LDBPK_070910, Flavoprotein subunit-like protein in Leishmania donovani

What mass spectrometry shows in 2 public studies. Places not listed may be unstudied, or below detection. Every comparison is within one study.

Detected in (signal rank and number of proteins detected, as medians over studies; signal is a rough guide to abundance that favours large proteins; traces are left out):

- cultured cells; rank 1200 of 5800 (2 studies, 680 to 1700)
- axenic amastigotes; rank 840 of 2500 (1 study)

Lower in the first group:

- 24 h putrescine starvation vs putrescine-supplemented 0 h — Leishmania donovani ornithine decarboxylase deletion (del-odc) promastigotes — 1.8× (n=3)
- 48 h putrescine starvation vs putrescine-supplemented 0 h — Leishmania donovani ornithine decarboxylase deletion (del-odc) promastigotes — 2.5× (n=3)
- 48 h spermidine starvation vs spermidine-supplemented 0 h — Leishmania donovani spermidine synthase deletion (del-spdsyn) promastigotes — 2.4× (n=3)